== Garre1 – Granule associated Rac and RHOG effector 1, Mus musculus ==

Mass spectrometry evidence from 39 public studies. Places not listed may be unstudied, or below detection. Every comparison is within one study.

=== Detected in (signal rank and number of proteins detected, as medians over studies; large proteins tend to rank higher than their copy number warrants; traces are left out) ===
- AML12 cells — no. 560 of 3700 (1 study)
- bEnd.3 cells — no. 1400 of 5600 (1 study)
- neocortex — no. 1500 of 5100 (1 study)
- glomerular endothelial cells — no. 1600 of 4000 (1 study)
- liver endothelial cells — no. 1800 of 4100 (1 study)
- gastruloids — no. 2100 of 5000 (1 study)
- glomeruli — no. 3000 of 9700 (1 study)
- liver sinusoidal endothelial cells — no. 2600 of 6500 (1 study)
- LM3 cells — no. 2900 of 5800 (1 study)
- hepatoma cells — no. 3600 of 8600 (1 study)
- LLC cells — no. 3000 of 5500 (1 study)
- brain endothelial cells — no. 3300 of 6400 (2 studies, 1800 to 4700)
- kidney — no. 3700 of 6800 (1 study)
- embryonic fibroblasts — no. 4100 of 7300 (4 studies, 300 to 5500)
- lung — no. 4500 of 8400 (3 studies, 3500 to 5000)
- glomerulus — no. 4300 of 7400 (2 studies, 3300 to 5300)
- stomach — no. 4300 of 7100 (1 study)
- Th2 cells — no. 4500 of 7200 (1 study)
- kidney glomerulus — no. 5100 of 8800 (1 study)
- lung fibroblasts — no. 4600 of 7100 (1 study)
- spleen — no. 4500 of 6600 (1 study)
- large intestine — no. 4900 of 7300 (1 study)
- pluripotent stem cells — no. 4800 of 7000 (1 study)
- fibroblasts — no. 5300 of 7900 (1 study)
- testis — no. 6000 of 9600 (2 studies, 5700 to 6300)
- IMG microglial cells — no. 5700 of 8100 (1 study)
- liver — no. 7400 of 11000 (1 study)

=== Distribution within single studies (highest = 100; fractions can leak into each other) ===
- glomerular endothelial cells 100
- brain 100, lung 56, large intestine 48, stomach 42, down to subcutaneous white adipose tissue 29

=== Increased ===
- FACS-sorted blood progenitor cells from mice | GATA-2 -77 enhancer mutant vs wild type | 2.1x (n=3)
- CD8+ T cells from wild-type mice | CD3/CD28 stimulation for 48 h vs not stimulated, Foxk1 knockout | 2.2x (n=4)
- mouse embryonic fibroblasts and early iPSC colonies during reprogramming with Yamanaka factors | day 3 vs day 0 of reprogramming, CYLD-deficient | 1.8x (n=3)
- mouse kidney medullary (KM) cells | ethanol vs untreated, in wild-type cells | quantified only in WT EtOH (n=3)
- mouse kidney medullary (KM) cells | ethanol vs untreated, in Bbs4 knockout cells | quantified only in Bbs4 KO EtOH (n=3)
- quiescent primary lung fibroblasts from mice, grown to confluence in culture | 32 °C vs 37 °C, both in 350 mOsm/l medium | 1.3x (n=2)

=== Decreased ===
- mouse embryonic stem cell-derived gastruloids | 96 h vs 0 h | quantified only in 0 h (n=3)

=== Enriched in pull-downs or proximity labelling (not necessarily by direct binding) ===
- anti-FLAG pull-downs from Eif4a2-knockout mouse embryonic stem cells | FLAG-Eif4a2 PTC pull-down vs empty FLAG vector | quantified only in Eif4a2 PTC (n=3)
- biotinylated proteins captured from hippocampal CA1 pyramidal neurons of mice | Homer1 intrabody-TurboID vs control TurboID | quantified only in Homer1-TurboID (n=4)

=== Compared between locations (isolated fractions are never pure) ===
- Mus musculus | podocytes vs endothelial cells | quantified only in endothelial (n=5)

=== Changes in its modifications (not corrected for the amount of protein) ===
- S662 phosphorylation (Q8C5X1): Erk1-knockout, Erk2-null mouse embryonic stem cells expressing analogue-sensitive Erk2 Q103A and inducible cRAF-ErT2 | 4OHT induction of cRAF-ErT2 (2 h) vs non-induced, both with DMSO | 1.7x higher (n=3)
- S662 phosphorylation (Q8C5X1): Erk1-knockout, Erk2-null mouse embryonic stem cells expressing analogue-sensitive Erk2 Q103A and inducible cRAF-ErT2 | 1-NM-PP1 vs DMSO pretreatment, both with 4OHT induction | 1.6x lower (n=3)
- S934 phosphorylation (Q8C5X1): mouse Ba/F3 pro-B cells expressing JAK2 | ruxolitinib and EPO vs EPO alone, wild-type JAK2 | 1.6x higher (n=4)
- S934 phosphorylation (Q8C5X1): Erk1-knockout, Erk2-null mouse embryonic stem cells expressing analogue-sensitive Erk2 Q103A and inducible cRAF-ErT2 | 4OHT induction of cRAF-ErT2 (2 h) vs non-induced, both with DMSO | 2.2x higher (n=3)
- S934 and/or S935 phosphorylation (Q8C5X1): quiescent primary lung fibroblasts from mice, grown to confluence in culture | 32 °C vs 37 °C, both in 350 mOsm/l medium | 1.5x higher (n=2)
- S935 phosphorylation (Q8C5X1): mouse 3T3-L1 adipocytes differentiated in culture | dexamethasone vs untreated, both insulin-stimulated | 1.6x higher (n=4)
- S935 phosphorylation (Q8C5X1): mouse Ba/F3 pro-B cells expressing JAK2 V617F | MEK inhibitor vs DMSO | 2.6x lower (n=4)
- S941 phosphorylation (Q8C5X1): mouse 3T3-L1 adipocytes differentiated in culture | chronic insulin vs untreated, both insulin-stimulated | 2.9x higher (n=4)
- S945 phosphorylation (Q8C5X1): mouse 3T3-L1 adipocytes differentiated in culture | dexamethasone vs untreated, both insulin-stimulated | 2.7x higher (n=4)
- S945 phosphorylation (Q8C5X1): Erk1-knockout, Erk2-null mouse embryonic stem cells expressing analogue-sensitive Erk2 Q103A and inducible cRAF-ErT2 | 4OHT induction of cRAF-ErT2 (2 h) vs non-induced, both with DMSO | 2.4x higher (n=3)
- S945 phosphorylation (Q8C5X1): Erk1-knockout, Erk2-null mouse embryonic stem cells expressing analogue-sensitive Erk2 Q103A and inducible cRAF-ErT2 | 1-NM-PP1 vs DMSO pretreatment, both with 4OHT induction | 1.9x lower (n=3)
- T940 phosphorylation (Q8C5X1): Erk1-knockout, Erk2-null mouse embryonic stem cells expressing analogue-sensitive Erk2 Q103A and inducible cRAF-ErT2 | 4OHT induction of cRAF-ErT2 (2 h) vs non-induced, both with DMSO | 2.2x higher (n=3)